## PA1349, YCII-related domain-containing protein, Pseudomonas aeruginosa

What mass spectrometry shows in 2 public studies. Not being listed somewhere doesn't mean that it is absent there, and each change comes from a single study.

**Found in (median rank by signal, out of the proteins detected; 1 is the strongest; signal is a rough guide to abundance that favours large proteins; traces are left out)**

* cultured cells  rank 2600 of 4000 (2 studies, 2600 to 2700)

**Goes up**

* Pseudomonas aeruginosa PAO1 cells | 10 µM D3 vs DMSO | 1.6-fold (n=4)

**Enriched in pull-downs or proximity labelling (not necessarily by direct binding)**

* streptavidin enrichments of D3 probe-labelled proteins from Pseudomonas aeruginosa PAO1 cells | 50 µM D3 probe enrichment vs DMSO | 3.4-fold (n=4)
* streptavidin enrichments of D3 probe-labelled proteins from Pseudomonas aeruginosa PAO1 cells | 100 µM D3 probe enrichment vs DMSO | 2.8-fold (n=4)
* streptavidin enrichments of D3 probe-labelled proteins from Pseudomonas aeruginosa PAO1 cells | 10 µM D3 probe enrichment vs DMSO | 2-fold (n=4)